NOP10 H/ACA ribonucleoprotein complex subunit NOP10, Saccharomyces cerevisiae

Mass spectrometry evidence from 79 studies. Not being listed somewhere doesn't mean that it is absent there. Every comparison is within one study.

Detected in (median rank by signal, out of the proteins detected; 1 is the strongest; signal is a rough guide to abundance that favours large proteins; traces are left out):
  cultured cells | no. 980 of 3200 (67 studies, middle half 710 to 1300)
  colonies | no. 1600 of 2500 (1 study)

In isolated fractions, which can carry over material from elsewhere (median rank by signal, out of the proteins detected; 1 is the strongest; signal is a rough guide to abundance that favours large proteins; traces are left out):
  cultured cells, 24,000 g pellet | no. 180 of 3400 (1 study)
  cultured cells, 12,000 g pellet | no. 230 of 3600 (1 study)
  cultured cells, 78,000 g pellet | no. 210 of 2800 (1 study)
  cultured cells, 6,000 g pellet | no. 370 of 4000 (1 study)
  cultured cells, chromatin | no. 390 of 4300 (2 studies, 340 to 450)
  cultured cells, nucleus | no. 360 of 3400 (2 studies)
  cultured cells, 1,000 g pellet | no. 500 of 3900 (1 study)
  cultured cells, ER membranes, Rtn1 immunoisolation | no. 330 of 1600 (1 study)
  cultured cells, crude membranes | no. 550 of 3500 (1 study)
  cultured cells, 3,000 g pellet | no. 590 of 3900 (1 study)
  cultured cells, mitochondria | no. 580 of 3500 (2 studies, 430 to 720)
  cultured cells, carbonate-washed membranes | no. 550 of 2900 (1 study)
  cultured cells, cytosol | no. 710 of 2600 (1 study)

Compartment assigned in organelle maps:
  nucleus | yeast cells

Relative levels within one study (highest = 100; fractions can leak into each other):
  fractions of cultured cells: ER membranes, Rtn1 immunoisolation 100, carbonate-washed membranes 39, crude membranes 38, whole 21
  fractions of cultured cells: 30 kDa filter retentate 100, 50 kDa filter retentate 79, 100 kDa filter retentate 45
  fractions of cultured cells: 24,000 g pellet 100, 78,000 g pellet 89, 12,000 g pellet 74, 6,000 g pellet 52, down to cytosol 17

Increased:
  whi2 deletion vs wild type, in Saccharomyces cerevisiae P1 strain colonies grown 4 days on GMA medium: 1.5× (n=3)
  psr1 psr2 double deletion vs wild type, in Saccharomyces cerevisiae P1 strain colonies grown 4 days on GMA medium: 1.6× (n=3)
  2 h recovery vs YPE growth, wild type, in Saccharomyces cerevisiae cells: 1.6× (n=3)

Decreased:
  tunicamycin (4 h) vs untreated, in wild-type Saccharomyces cerevisiae cells grown in SCD medium: 2.1× (n=4)
  tunicamycin (4 h) vs untreated, in rpn4 deletion cells, in wild-type Saccharomyces cerevisiae cells grown in SCD medium: 1.8× (n=4)
  Zeocin vs untreated, in wild-type cells, in chromatin fraction of alpha-factor G1-arrested Saccharomyces cerevisiae cells: 2.7× (n=3)
  desiccated and rehydrated soluble fraction vs total lysate, in clarified lysate of Saccharomyces cerevisiae BY4742 cells from log-phase culture: 1.9× (n=3)
  ethanol vs glucose as carbon source, wild type, in Saccharomyces cerevisiae cells: 2.3× (n=4)
  37 °C vs 23 °C in wild type, in mitochondria isolated from Saccharomyces cerevisiae YPH499 cells: 1.9× (n=4)

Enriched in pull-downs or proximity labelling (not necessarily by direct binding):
  Nhp2-myc pull-down vs control pull-down, in anti-myc immunoprecipitates from Saccharomyces cerevisiae cells: 29× (n=3)
  eIF2A-TAP pull-down vs total lysate input, in Saccharomyces cerevisiae eIF2A-TAP strain with catalytic-dead Xrn1 (D206A), grown in YPGlu medium: 6.9× (n=6)
  Xrn1-TAP eluate vs total cell extract, post-diauxic shift, in Xrn1-TAP affinity purifications from Saccharomyces cerevisiae (BY4741 background) vs total cell extracts of Saccharomyces cerevisiae Xrn1-TAP strain (BY4741 background): quantified only in Xrn1-TAP eluate (n=3)
  TurboID-V5-Rts3 vs TurboID-V5-Envy, in streptavidin pull-downs from biotin-labelled Saccharomyces cerevisiae cells treated with rapamycin (200 ng/ml, 30 min): 2.6× (n=3)

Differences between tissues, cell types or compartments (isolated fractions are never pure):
  Rtn1-isolated ER membranes vs whole cell lysate, in Saccharomyces cerevisiae cells expressing Rtn1 bait grown in SCD complete medium: 1.7× lower (n=3)

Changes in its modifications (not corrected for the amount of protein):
  S23 phosphorylation (Q6Q547): starvation vs exponential growth, in Saccharomyces cerevisiae BY4741 cells: 2× higher (n=2)